eIF3c, Eukaryotic translation initiation factor 3 subunit C, Drosophila melanogaster

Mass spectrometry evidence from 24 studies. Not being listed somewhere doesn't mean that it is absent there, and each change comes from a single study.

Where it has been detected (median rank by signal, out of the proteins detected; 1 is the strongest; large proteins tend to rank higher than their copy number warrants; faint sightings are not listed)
S2R+ cells | rank 120 of 4200 (1 study)
trachea | rank 110 of 700 (1 study)
S2 cells | rank 200 of 1400 (1 study)
S2 cells (Drosophila melanogaster with Cricket paralysis virus) | rank 200 of 1400 (1 study)
prepupa | rank 520 of 6900 (1 study)
testis | rank 560 of 5700 (1 study)
larva | rank 550 of 5100 (2 studies, 270 to 830)
embryo | rank 310 of 1600 (1 study)
preblastoderm embryo extract | rank 420 of 2500 (1 study)
midgut | rank 400 of 1900 (2 studies, 380 to 410)
head | rank 650 of 4600 (4 studies, 290 to 1300)
flight muscle | rank 540 of 2200 (1 study)
whole body | rank 890 of 3100 (3 studies, 330 to 1200)

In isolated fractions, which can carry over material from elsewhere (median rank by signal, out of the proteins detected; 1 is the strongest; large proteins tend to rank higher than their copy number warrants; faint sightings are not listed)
L2-4 cells, final pellet | rank 100 of 3300 (1 study)
ovarian somatic cells, chromatin | rank 53 of 690 (1 study)
S2 cells, lipid droplets | rank 260 of 4100 (1 study)
L2-4 cells, membranes | rank 410 of 3900 (1 study)
embryo, nucleus | rank 420 of 3600 (1 study)
L2-4 cells, cytoplasm | rank 470 of 3300 (1 study)
L2-4 cells, soluble nuclear extract | rank 570 of 3800 (1 study)
L2-4 cells, chromatin | rank 630 of 3400 (1 study)
Kc167 cells, nucleus | rank 920 of 3600 (1 study)

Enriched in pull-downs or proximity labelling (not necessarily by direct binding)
Sickie co-immunoprecipitation vs mCherry control — co-immunoprecipitates from Drosophila melanogaster tissue — quantified only in Sickie pull-down (n=3)
formaldehyde crosslinked vs non-crosslinked — peptides released from oligo-dT pull-downs of Drosophila S2 cells — quantified only in FA (n=3)
Myc-GFP-Hakai short pull-down vs Myc-GFP alone — GFP-trap pull-downs from Drosophila S2R+ cells — 2.2-fold (n=2)
Cmb:GFP with GFP nanobody-TurboID vs flies without Cmb:GFP — streptavidin pull-downs from testes lysates of Drosophila expressing GFP nanobody-TurboID — 2.3-fold (n=3)